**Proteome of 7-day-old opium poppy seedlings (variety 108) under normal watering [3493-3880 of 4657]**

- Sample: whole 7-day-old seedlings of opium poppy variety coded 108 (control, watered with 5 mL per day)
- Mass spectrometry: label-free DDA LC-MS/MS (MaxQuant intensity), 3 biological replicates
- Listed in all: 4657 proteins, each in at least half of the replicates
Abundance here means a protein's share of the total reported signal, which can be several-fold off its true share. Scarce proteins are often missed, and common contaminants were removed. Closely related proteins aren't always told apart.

Rank	Gene	Description	Abundance (ppm)	Seen in
3493	C5167_044929	Sodium/metabolite cotransporter BASS4, chloroplastic	7.4	3/3
3494	C5167_037703	DUF4101 domain-containing protein	7.4	3/3
3495	C5167_033646	4-coumarate--CoA ligase	7.4	3/3
3496	C5167_019255	RRM domain-containing protein	7.4	3/3
3497	C5167_024534	EGF-like domain-containing protein	7.4	3/3
3498	C5167_046963	Expp1 protein	7.4	3/3
3499	C5167_036624	tRNA-binding domain-containing protein	7.4	3/3
3500	C5167_044143	Serine O-acetyltransferase	7.3	3/3
3501	C5167_032207	PKS_ER domain-containing protein	7.3	3/3
3502	C5167_040557	Eukaryotic translation initiation factor 2A	7.3	3/3
3503	C5167_011143	NAD-dependent epimerase/dehydratase domain-containing protein	7.3	3/3
3504	C5167_046359	Protein kinase domain-containing protein	7.3	3/3
3505	C5167_006399	Phospholipid-transporting ATPase	7.3	3/3
3506	C5167_000210	LOB domain-containing protein	7.3	3/3
3507	C5167_009957	Transmembrane protein	7.3	3/3
3508	C5167_012895	NADH:flavin oxidoreductase/NADH oxidase N-terminal domain-containing protein	7.3	3/3
3509	C5167_003182	Protein TIC 100	7.3	3/3
3510	C5167_050080	Adenosylhomocysteinase	7.3	3/3
3511	C5167_002362	DUF538 domain-containing protein	7.3	3/3
3512	C5167_019272	DAO domain-containing protein	7.3	3/3
3513	C5167_008283	CRAL-TRIO domain-containing protein	7.3	3/3
3514	C5167_039147	Major facilitator superfamily (MFS) profile domain-containing protein	7.3	3/3
3515	C5167_024629	Uncharacterized protein	7.3	3/3
3516	C5167_034909	LEA_2 domain-containing protein	7.3	3/3
3517	C5167_046018	Histone H2A	7.3	3/3
3518	C5167_013002	Dihydrolipoamide acetyltransferase component of pyruvate dehydrogenase complex	7.3	3/3
3519	C5167_024019	Sucrose-phosphate synthase	7.2	3/3
3520	C5167_005040	CPSF_A domain-containing protein	7.2	3/3
3521	C5167_037848	Peptidylprolyl isomerase	7.2	3/3
3522	C5167_032804	Phytocyanin domain-containing protein	7.2	3/3
3523	C5167_004848	BEACH-type PH domain-containing protein	7.2	3/3
3524	C5167_010129	AB hydrolase-1 domain-containing protein	7.2	3/3
3525	C5167_017163	Uncharacterized protein	7.2	3/3
3526	C5167_017129	Galactokinase	7.2	3/3
3527	C5167_001478	Serine hydroxymethyltransferase	7.2	3/3
3528	C5167_008696	mRNA decay factor PAT1 domain-containing protein	7.2	3/3
3529	C5167_001327	Rhodanese domain-containing protein	7.2	3/3
3530	C5167_050604	Coiled-coil domain-containing protein 12	7.2	3/3
3531	C5167_040099	PH domain-containing protein	7.2	3/3
3532	C5167_003873	SHSP domain-containing protein	7.2	3/3
3533	C5167_035180	Uncharacterized protein	7.2	3/3
3534	C5167_048740	Fatty acid hydroxylase domain-containing protein	7.2	3/3
3535	C5167_025158	Peptidase A1 domain-containing protein	7.2	3/3
3536	C5167_048875	RING-type domain-containing protein	7.2	3/3
3537	C5167_023023	Tubulin domain-containing protein	7.2	3/3
3538	C5167_037665	Coatomer subunit alpha	7.2	3/3
3539	C5167_015841	Protein FAM32A-like	7.2	3/3
3540	C5167_003402	E3 ubiquitin protein ligase	7.2	3/3
3541	C5167_012994	DUF1682 domain-containing protein	7.2	3/3
3542	C5167_043100	MFS domain-containing protein	7.1	3/3
3543	C5167_023398	TPR_REGION domain-containing protein	7.1	3/3
3544	C5167_011198	ATPase_AAA_core domain-containing protein	7.1	3/3
3545	C5167_045910	Fe2OG dioxygenase domain-containing protein	7.1	3/3
3546	C5167_005319	SET domain-containing protein	7.1	3/3
3547	C5167_017611	Glutamyl-tRNA reductase	7.1	3/3
3548	C5167_037539	3-ketoacyl-CoA synthase	7.1	3/3
3549	C5167_025442	Peptide N-acetyl-beta-D-glucosaminyl asparaginase amidase A N-terminal domain-containing protein	7.1	3/3
3550	C5167_013170	Usp domain-containing protein	7.1	3/3
3551	C5167_043839	Glutathione synthetase	7.1	3/3
3552	C5167_022347	ABC transporter domain-containing protein	7.1	3/3
3553	C5167_022897	DFDF domain-containing protein	7.1	3/3
3554	C5167_025046	Gnk2-homologous domain-containing protein	7.1	3/3
3555	C5167_005590	Ubiquitin receptor RAD23	7	2/3
3556	C5167_010654	Complex 1 LYR protein domain-containing protein	7	3/3
3557	C5167_040533	Conserved oligomeric Golgi complex subunit 6	7	3/3
3558	C5167_040851	Conserved oligomeric Golgi complex subunit 1	7	3/3
3559	C5167_018312	Uncharacterized protein	7	3/3
3560	C5167_012817	Carboxypeptidase	7	3/3
3561	C5167_040719	Vacuolar protein sorting-associated protein 11 homolog	7	3/3
3562	C5167_041322	Peptidase A1 domain-containing protein	7	3/3
3563	C5167_006883	Chalcone synthase	7	3/3
3564	C5167_017451	Deubiquitinating enzyme MINDY-3	7	3/3
3565	C5167_003374	NTP_transferase domain-containing protein	6.9	3/3
3566	C5167_022225	Phosphoribosyl-AMP cyclohydrolase	6.9	3/3
3567	C5167_050433	Ras-related protein RHN1	6.9	3/3
3568	C5167_009050	Proton pump-interactor 1	6.9	2/3
3569	C5167_023997	Secoisolariciresinol dehydrogenase	6.9	3/3
3570	C5167_044473	Protein kinase domain-containing protein	6.9	3/3
3571	C5167_002528	Secoisolariciresinol dehydrogenase	6.9	3/3
3572	C5167_041101	Inositol-tetrakisphosphate 1-kinase	6.9	3/3
3573	C5167_005255	HATPase_c domain-containing protein	6.9	3/3
3574	C5167_045864	Cytochrome b5 heme-binding domain-containing protein	6.9	3/3
3575	C5167_036414	enoyl-[acyl-carrier-protein] reductase (NADH)	6.9	3/3
3576	C5167_049747	Phosphoenolpyruvate carboxylase	6.9	2/3
3577	C5167_018577	Aldo_ket_red domain-containing protein	6.9	3/3
3578	C5167_038252	Allene oxide synthase	6.9	3/3
3579	C5167_009366	Thioredoxin domain-containing protein	6.9	3/3
3580	C5167_047531	Aldo_ket_red domain-containing protein	6.9	3/3
3581	C5167_048822	Elongation factor G, chloroplastic	6.9	3/3
3582	C5167_039607	Pyruvate decarboxylase	6.9	3/3
3583	C5167_024623	Peptidase A1 domain-containing protein	6.9	3/3
3584	C5167_033753	Threonine dehydratase	6.8	3/3
3585	C5167_046164	Cation-transporting ATPase	6.8	3/3
3586	C5167_002088	Inositol polyphosphate multikinase	6.8	3/3
3587	C5167_043421	CULLIN_2 domain-containing protein	6.8	3/3
3588	C5167_038932	STAR protein homodimerisation region domain-containing protein	6.8	3/3
3589	C5167_000796	RRM domain-containing protein	6.8	3/3
3590	C5167_039106	Abhydrolase_2 domain-containing protein	6.8	3/3
3591	C5167_014041	5-3 exoribonuclease	6.8	3/3
3592	C5167_017782	Peroxidase	6.8	3/3
3593	C5167_012208	Peptide N-acetyl-beta-D-glucosaminyl asparaginase amidase A N-terminal domain-containing protein	6.8	3/3
3594	C5167_043357	Desiccation-related protein PCC13-62	6.8	2/3
3595	C5167_036869	WD_REPEATS_REGION domain-containing protein	6.7	3/3
3596	C5167_017571	Xylulose kinase	6.7	3/3
3597	C5167_019432	WEB family protein	6.7	3/3
3598	C5167_046333	C3H1-type domain-containing protein	6.7	3/3
3599	C5167_000520	S5A_REDUCTASE domain-containing protein	6.7	3/3
3600	C5167_010166	Dehydrin	6.7	3/3
3601	C5167_023903	PKS_ER domain-containing protein	6.7	3/3
3602	C5167_034953	Uncharacterized protein	6.7	3/3
3603	C5167_050172	RNA helicase	6.7	3/3
3604	C5167_017206	t-SNARE coiled-coil homology domain-containing protein	6.7	3/3
3605	C5167_001287	PUM-HD domain-containing protein	6.6	2/3
3606	C5167_045819	Epimerase domain-containing protein	6.6	3/3
3607	C5167_022938	Peptidase A1 domain-containing protein	6.6	3/3
3608	C5167_000425	Aquaporin	6.6	3/3
3609	C5167_043748	endo-polygalacturonase	6.6	3/3
3610	C5167_018791	Protein kinase domain-containing protein	6.6	3/3
3611	C5167_020285	Lactamase_B domain-containing protein	6.6	3/3
3612	C5167_032873	TPR_REGION domain-containing protein	6.6	3/3
3613	C5167_009648	Peptidase M16 N-terminal domain-containing protein	6.6	3/3
3614	C5167_050051	DUF4110 domain-containing protein	6.6	3/3
3615	C5167_042628	Protein kinase domain-containing protein	6.6	3/3
3616	C5167_034916	Isopentenyl phosphate kinase	6.6	3/3
3617	C5167_024221	COBRA C-terminal domain-containing protein	6.6	3/3
3618	C5167_014616	Ferroxidase	6.6	3/3
3619	C5167_040614	Zinc finger ZPR1-type domain-containing protein	6.6	3/3
3620	C5167_025759	Prolyl endopeptidase	6.6	3/3
3621	C5167_031423	START domain-containing protein	6.6	3/3
3622	C5167_005608	GDT1 family protein	6.6	3/3
3623	C5167_019882	Uncharacterized protein	6.6	3/3
3624	C5167_020840	Branched-chain-amino-acid aminotransferase-like protein 1	6.6	3/3
3625	C5167_032328	Pentacotripeptide-repeat region of PRORP domain-containing protein	6.6	3/3
3626	C5167_042321	RNase III domain-containing protein	6.6	3/3
3627	C5167_047533	Salutaridine synthase	6.5	2/3
3628	C5167_003267	HP domain-containing protein	6.5	3/3
3629	C5167_036428	FBD domain-containing protein	6.5	3/3
3630	C5167_045063	RAB6-interacting golgin	6.5	3/3
3631	C5167_037063	Metalloenzyme domain-containing protein	6.5	3/3
3632	C5167_046130	V-type proton ATPase subunit S1/VOA1 transmembrane domain-containing protein	6.5	3/3
3633	C5167_008217	CG-1 domain-containing protein	6.5	3/3
3634	C5167_025672	Protein kinase domain-containing protein	6.5	3/3
3635	C5167_021085	phospholipid:diacylglycerol acyltransferase	6.5	3/3
3636	C5167_016926	Red chlorophyll catabolite reductase	6.5	3/3
3637	C5167_048079	UDP-N-acetylmuramoyl-L-alanyl-D-glutamate--2,6-diaminopimelate ligase MurE homolog, chloroplastic	6.5	3/3
3638	C5167_020053	Uncharacterized protein	6.5	3/3
3639	C5167_032463	Uncharacterized protein	6.5	3/3
3640	C5167_019633	Thioredoxin domain-containing protein	6.5	3/3
3641	C5167_016906	Leucine-rich repeat-containing N-terminal plant-type domain-containing protein	6.5	3/3
3642	C5167_009441	Calcium permeable stress-gated cation channel 1	6.5	3/3
3643	C5167_005384	Elongator complex protein 5	6.4	3/3
3644	C5167_006168	Uncharacterized protein	6.4	3/3
3645	C5167_023447	Neprosin PEP catalytic domain-containing protein	6.4	3/3
3646	C5167_021976	Protein transport protein Sec61 subunit gamma	6.4	3/3
3647	C5167_025451	Uncharacterized protein	6.4	3/3
3648	C5167_009115	U2 snRNP auxiliary factor large subunit	6.4	3/3
3649	C5167_025627	Tudor domain-containing protein	6.4	3/3
3650	C5167_039037	Nucleoporin Nup133/Nup155-like N-terminal domain-containing protein	6.4	3/3
3651	C5167_046450	FAS1 domain-containing protein	6.4	3/3
3652	C5167_024795	Superoxide dismutase	6.4	3/3
3653	C5167_019365	Fiber protein Fb34	6.4	3/3
3654	C5167_022080	VHS domain-containing protein	6.4	3/3
3655	C5167_044902	Phytocyanin domain-containing protein	6.4	2/3
3656	LSM5	U6 snRNA-associated Sm-like protein LSm5	6.4	3/3
3657	C5167_003433	Cysteine proteinase inhibitor	6.4	3/3
3658	C5167_003871	Histone domain-containing protein	6.4	3/3
3659	C5167_045404	KH domain-containing protein	6.4	3/3
3660	C5167_037523	Maf-like protein	6.4	3/3
3661	C5167_050150	Nup54 domain-containing protein	6.4	3/3
3662	C5167_017238	Pectate lyase superfamily protein domain-containing protein	6.3	3/3
3663	C5167_008809	Dolichyl-diphosphooligosaccharide--protein glycosyltransferase subunit DAD1	6.3	3/3
3664	C5167_010091	Phosducin domain-containing protein	6.3	3/3
3665	C5167_048835	Legumain prodomain domain-containing protein	6.3	3/3
3666	C5167_022699	Pentacotripeptide-repeat region of PRORP domain-containing protein	6.3	3/3
3667	C5167_012700	Protein kinase domain-containing protein	6.3	3/3
3668	C5167_036913	4-alpha-glucanotransferase	6.3	3/3
3669	C5167_045329	Trafficking protein particle complex subunit	6.3	3/3
3670	C5167_001421	EF-hand domain-containing protein	6.3	3/3
3671	C5167_003764	Golgi SNAP receptor complex member 1	6.3	3/3
3672	C5167_018254	Stylopine synthase	6.3	3/3
3673	C5167_048002	AT-hook motif nuclear-localized protein	6.3	3/3
3674	C5167_024581	UVR domain-containing protein	6.3	3/3
3675	C5167_009923	Lysosomal Pro-X carboxypeptidase	6.3	3/3
3676	C5167_023053	Bet_v_1 domain-containing protein	6.3	3/3
3677	C5167_042805	Splicing factor subunit	6.3	3/3
3678	C5167_049872	Uncharacterized protein	6.3	3/3
3679	C5167_005775	Eukaryotic translation initiation factor 3 subunit M	6.3	3/3
3680	C5167_023506	CRAL-TRIO domain-containing protein	6.3	3/3
3681	C5167_043058	Tryptophan synthase	6.3	3/3
3682	C5167_004855	Cytochrome P450	6.3	3/3
3683	C5167_010287	DUF4005 domain-containing protein	6.3	3/3
3684	C5167_031668	Cupin type-1 domain-containing protein	6.3	2/3
3685	C5167_017277	Polyketide_cyc domain-containing protein	6.3	3/3
3686	C5167_019147	SHSP domain-containing protein	6.3	3/3
3687	C5167_013312	Methyltransferase PMT26	6.3	3/3
3688	C5167_023648	Trafficking protein particle complex subunit	6.3	3/3
3689	C5167_034876	Uncharacterized protein	6.3	3/3
3690	C5167_020825	Calcium-binding protein 39-like	6.2	3/3
3691	C5167_013029	Pinin_SDK_memA domain-containing protein	6.2	3/3
3692	C5167_013114	AAA domain-containing protein	6.2	3/3
3693	C5167_031758	Leucyl-tRNA synthetase	6.2	3/3
3694	C5167_010499	AAI domain-containing protein	6.2	2/3
3695	C5167_010237	DUF726 domain-containing protein	6.2	3/3
3696	C5167_012615	Signal peptidase I	6.2	3/3
3697	C5167_040146	Cystatin domain-containing protein	6.2	3/3
3698	C5167_038546	ZF-HD dimerization-type domain-containing protein	6.2	3/3
3699	C5167_002505	LETM1 domain-containing protein	6.2	3/3
3700	C5167_024481	Glyco_hydro_19_cat domain-containing protein	6.2	3/3
3701	C5167_049337	Aldo_ket_red domain-containing protein	6.2	3/3
3702	C5167_014439	RRM domain-containing protein	6.2	3/3
3703	C5167_045660	Myosin motor domain-containing protein	6.2	3/3
3704	C5167_049368	Metallophos domain-containing protein	6.2	3/3
3705	C5167_018386	Protein arginine N-methyltransferase domain-containing protein	6.2	3/3
3706	C5167_032039	DSBA domain-containing protein	6.2	3/3
3707	C5167_011353	Protein FLX-like 1	6.1	3/3
3708	C5167_014181	Exosome complex component N-terminal domain-containing protein	6.1	3/3
3709	C5167_031834	Uncharacterized protein	6.1	3/3
3710	C5167_009500	RNA helicase	6.1	3/3
3711	C5167_045377	Protein kinase domain-containing protein	6.1	3/3
3712	C5167_048130	MFS domain-containing protein	6.1	3/3
3713	C5167_008552	RRM domain-containing protein	6.1	3/3
3714	C5167_034255	60S ribosome subunit biogenesis protein NIP7 homolog	6.1	3/3
3715	C5167_050331	J domain-containing protein	6.1	3/3
3716	C5167_038188	Isochorismatase domain-containing protein	6.1	3/3
3717	C5167_025630	AAA domain-containing protein	6.1	3/3
3718	C5167_048539	HMA domain-containing protein	6.1	3/3
3719	C5167_018582	6-phosphogluconate dehydrogenase NADP-binding domain-containing protein	6.1	3/3
3720	C5167_048921	EF-hand domain-containing protein	6.1	3/3
3721	C5167_047831	Ribosomal_TL5_C domain-containing protein	6.1	3/3
3722	C5167_002273	Mur_ligase_M domain-containing protein	6.1	3/3
3723	C5167_019414	3-hydroxyacyl-CoA dehydrogenase	6.1	3/3
3724	C5167_003363	Piwi domain-containing protein	6.1	3/3
3725	C5167_004863	Alpha-L-fucosidase	6.1	3/3
3726	C5167_018928	MEMO1 family protein	6.1	3/3
3727	C5167_002251	Small ribosomal subunit protein bS18c	6.1	3/3
3728	C5167_023141	acidPPc domain-containing protein	6.1	3/3
3729	C5167_017510	RRM domain-containing protein	6	3/3
3730	C5167_036976	USP domain-containing protein	6	3/3
3731	C5167_040363	ABC transporter domain-containing protein	6	3/3
3732	C5167_020004	Abscisic acid receptor PYL2	6	3/3
3733	C5167_010836	Lipase_GDSL domain-containing protein	6	3/3
3734	C5167_013724	VID27 domain-containing protein	6	3/3
3735	C5167_032200	Enoyl-CoA hydratase	6	3/3
3736	C5167_009855	ABC-type xenobiotic transporter	6	3/3
3737	C5167_039206	Phytocyanin domain-containing protein	6	2/3
3738	C5167_033905	PolyA_pol domain-containing protein	6	3/3
3739	C5167_037970	VKc domain-containing protein	6	3/3
3740	C5167_045777	GlcNAc-1-P transferase	6	3/3
3741	C5167_023689	Hydroxyproline O-arabinosyltransferase-like domain-containing protein	6	3/3
3742	C5167_019909	Acid phosphatase	6	3/3
3743	C5167_017460	Phytocyanin domain-containing protein	6	3/3
3744	C5167_049859	Adenine phosphoribosyltransferase	6	3/3
3745	C5167_012963	50S ribosomal protein L14	6	3/3
3746	C5167_024495	Peroxidase	6	3/3
3747	C5167_022754	Histone deacetylase	6	2/3
3748	C5167_011507	Pectate lyase superfamily protein domain-containing protein	6	3/3
3749	C5167_009152	PKS_ER domain-containing protein	6	3/3
3750	C5167_009191	Uncharacterized protein	6	3/3
3751	C5167_037784	Non-specific serine/threonine protein kinase	6	3/3
3752	C5167_045014	Lipase_GDSL domain-containing protein	6	3/3
3753	C5167_008758	glutathione transferase	6	3/3
3754	C5167_043755	Amine oxidase	6	3/3
3755	C5167_045655	Neprosin PEP catalytic domain-containing protein	6	3/3
3756	C5167_013136	PAP_fibrillin domain-containing protein	6	3/3
3757	C5167_045944	C3H1-type domain-containing protein	5.9	3/3
3758	C5167_048493	Low-temperature-induced 65 kDa protein	5.9	2/3
3759	C5167_025848	Rad21/Rec8-like protein N-terminal domain-containing protein	5.9	3/3
3760	C5167_033317	TPR_REGION domain-containing protein	5.9	3/3
3761	C5167_032077	Threonyl-tRNA synthetase	5.9	3/3
3762	C5167_046768	Beta-hexosaminidase	5.9	3/3
3763	C5167_021835	Ubiquitin-like modifier-activating enzyme 5	5.9	3/3
3764	C5167_022134	Aminopeptidase	5.9	3/3
3765	C5167_032531	NGN domain-containing protein	5.9	3/3
3766	C5167_048524	Nudix hydrolase domain-containing protein	5.9	3/3
3767	C5167_009592	HECT-type E3 ubiquitin transferase	5.9	3/3
3768	C5167_011639	Small ribosomal subunit protein mS33	5.9	3/3
3769	C5167_012946	T-complex protein 11	5.9	3/3
3770	C5167_050618	Lipoxygenase	5.9	3/3
3771	C5167_003557	ThiC-associated domain-containing protein	5.9	3/3
3772	C5167_012138	Uncharacterized protein	5.9	3/3
3773	C5167_000598	Bet_v_1 domain-containing protein	5.9	3/3
3774	C5167_034243	UBA domain-containing protein	5.9	3/3
3775	C5167_045889	Complex I-ESSS	5.8	3/3
3776	C5167_049130	PDZ domain-containing protein	5.8	3/3
3777	C5167_000428	Lipase_GDSL domain-containing protein	5.8	3/3
3778	C5167_040520	Protein farnesyltransferase/geranylgeranyltransferase type-1 subunit alpha	5.8	3/3
3779	C5167_009515	C2 domain-containing protein	5.8	3/3
3780	C5167_046843	Probable cytosolic iron-sulfur protein assembly protein CIAO1 homolog	5.8	3/3
3781	C5167_004810	Acetyl-CoA carboxytransferase	5.8	3/3
3782	C5167_036997	Uncharacterized protein	5.8	3/3
3783	C5167_004983	Aldo_ket_red domain-containing protein	5.8	3/3
3784	C5167_023111	Plastocyanin-like domain-containing protein	5.8	3/3
3785	C5167_017880	Caffeoyl-CoA O-methyltransferase	5.8	3/3
3786	C5167_039575	Aminotran_1_2 domain-containing protein	5.8	3/3
3787	C5167_025386	Pollen Ole e 1 allergen and extensin family protein	5.8	3/3
3788	C5167_002100	Malectin-like domain-containing protein	5.8	2/3
3789	C5167_006820	Stress up-regulated Nod 19 protein	5.8	3/3
3790	C5167_005683	Importin N-terminal domain-containing protein	5.8	3/3
3791	C5167_024144	VHS domain-containing protein	5.8	3/3
3792	C5167_006826	Equilibrative nucleoside transporter 1	5.8	3/3
3793	C5167_001692	Translocation protein SEC62	5.7	3/3
3794	C5167_041268	RNA helicase	5.7	3/3
3795	C5167_044329	Glycosyltransferase	5.7	3/3
3796	C5167_050259	DFDF domain-containing protein	5.7	3/3
3797	C5167_031910	RIN4 pathogenic type III effector avirulence factor Avr cleavage site domain-containing protein	5.7	3/3
3798	C5167_049660	Lon protease homolog 2, peroxisomal	5.7	3/3
3799	C5167_023340	VWFA domain-containing protein	5.7	3/3
3800	C5167_038675	Iso_dh domain-containing protein	5.7	3/3
3801	C5167_050633	Uncharacterized protein	5.7	3/3
3802	C5167_039447	Expansin-like EG45 domain-containing protein	5.7	3/3
3803	C5167_036312	WD_REPEATS_REGION domain-containing protein	5.7	3/3
3804	C5167_003895	Dihydrofolate reductase	5.7	3/3
3805	C5167_050859	Two-on-two hemoglobin-3	5.7	3/3
3806	C5167_045497	Ubiquitinyl hydrolase 1	5.6	3/3
3807	C5167_001509	Complex I-ESSS	5.6	3/3
3808	C5167_045625	AB hydrolase-1 domain-containing protein	5.6	3/3
3809	C5167_021903	Glucose-6-phosphate 1-dehydrogenase	5.6	3/3
3810	C5167_032063	Vacuolar protein sorting-associated protein 51 homolog	5.6	3/3
3811	C5167_001813	Ubiquitin carboxyl-terminal hydrolase	5.6	3/3
3812	C5167_015559	Coatomer subunit beta	5.6	3/3
3813	C5167_037395	DUF3054 domain-containing protein	5.6	3/3
3814	C5167_047143	AAA domain-containing protein	5.6	3/3
3815	C5167_023353	MalT-like TPR region domain-containing protein	5.6	3/3
3816	C5167_042332	PDZ_3 domain-containing protein	5.6	3/3
3817	C5167_045160	Galactose mutarotase N-terminal barrel domain-containing protein	5.6	3/3
3818	C5167_045527	Amidohydro_3 domain-containing protein	5.6	3/3
3819	C5167_019052	Glucan endo-1,3-beta-D-glucosidase	5.6	3/3
3820	C5167_005569	Cleavage stimulation factor subunit 2 hinge domain-containing protein	5.6	3/3
3821	C5167_043361	ATP-dependent Clp protease proteolytic subunit	5.6	3/3
3822	C5167_001253	AAA domain-containing protein	5.6	3/3
3823	C5167_024707	Protein kinase domain-containing protein	5.6	3/3
3824	C5167_020614	Structural maintenance of chromosomes protein	5.6	3/3
3825	C5167_017113	Uncharacterized protein	5.5	3/3
3826	C5167_002560	WHy domain-containing protein	5.5	3/3
3827	C5167_025288	Biotin synthase	5.5	3/3
3828	C5167_009036	3-hydroxybutyryl-CoA dehydrogenase	5.5	3/3
3829	C5167_021240	Protein kinase domain-containing protein	5.5	3/3
3830	C5167_023619	Calmodulin-binding protein	5.5	3/3
3831	C5167_043022	Allyl alcohol dehydrogenase-like protein	5.5	3/3
3832	C5167_047267	Tyrosinase_Cu-bd domain-containing protein	5.5	3/3
3833	C5167_033119	Nop domain-containing protein	5.5	3/3
3834	C5167_039354	Hexosyltransferase	5.5	3/3
3835	C5167_049627	Haloacid dehalogenase-like hydrolase domain-containing protein Sgpp	5.5	3/3
3836	C5167_001467	Thioredoxin domain-containing protein	5.5	3/3
3837	C5167_012201	SCD domain-containing protein	5.5	3/3
3838	C5167_000201	Peptidase A1 domain-containing protein	5.5	3/3
3839	C5167_039339	diacylglycerol kinase	5.5	3/3
3840	C5167_020378	Vesicle-associated membrane protein 724	5.5	3/3
3841	C5167_049037	FAD synthase	5.5	3/3
3842	C5167_025421	ALOG domain-containing protein	5.5	3/3
3843	C5167_003603	Ubiquitinyl hydrolase 1	5.4	3/3
3844	C5167_020526	Amino_oxidase domain-containing protein	5.4	3/3
3845	C5167_037479	EGF_CA domain-containing protein	5.4	2/3
3846	C5167_015290	Selenoprotein H	5.4	3/3
3847	C5167_001960	Not3 domain-containing protein	5.4	3/3
3848	C5167_025572	Transaldolase	5.4	3/3
3849	C5167_011350	RRM domain-containing protein	5.4	3/3
3850	C5167_008557	RRM domain-containing protein	5.4	3/3
3851	C5167_033120	Chloride channel protein	5.4	3/3
3852	C5167_015089	TENA_THI-4 domain-containing protein	5.4	3/3
3853	C5167_042322	AP-1 complex subunit gamma	5.4	3/3
3854	C5167_046795	DYW_deaminase domain-containing protein	5.4	3/3
3855	C5167_033568	Aquaporin	5.4	3/3
3856	C5167_018973	SWIM-type domain-containing protein	5.4	3/3
3857	C5167_023436	BAT2 N-terminal domain-containing protein	5.4	3/3
3858	C5167_037765	Uncharacterized protein	5.4	3/3
3859	C5167_023681	Chlororespiratory reduction 6	5.4	3/3
3860	C5167_013807	Mannose-P-dolichol utilization defect 1 protein homolog	5.4	3/3
3861	C5167_048588	RAB6-interacting golgin	5.4	3/3
3862	FEN1	Flap endonuclease 1	5.4	3/3
3863	C5167_048221	Phospholipase D	5.4	3/3
3864	C5167_014425	Autophagy-related protein 18a	5.4	3/3
3865	C5167_049223	Fatty acid hydroxylase domain-containing protein	5.4	3/3
3866	C5167_019011	Calponin-homology (CH) domain-containing protein	5.4	3/3
3867	C5167_012781	3-hydroxyisobutyryl-CoA hydrolase	5.4	3/3
3868	C5167_045802	OMPdecase	5.4	3/3
3869	C5167_015598	Late embryogenesis abundant protein	5.3	2/3
3870	C5167_037630	BAH domain-containing protein	5.3	3/3
3871	C5167_006170	Pescadillo homolog	5.3	3/3
3872	C5167_002210	Tyrosinase copper-binding domain-containing protein	5.3	3/3
3873	C5167_039662	Uncharacterized protein	5.3	3/3
3874	C5167_004758	Protein phosphatase inhibitor 2	5.3	3/3
3875	C5167_047189	Uncharacterized protein	5.3	3/3
3876	C5167_033953	Uncharacterized protein	5.3	3/3
3877	C5167_048943	C2 domain-containing protein	5.3	2/3
3878	C5167_047489	Uncharacterized protein	5.3	3/3
3879	C5167_008751	Protein kinase domain-containing protein	5.3	3/3
3880	C5167_036388	Glutamate decarboxylase	5.3	3/3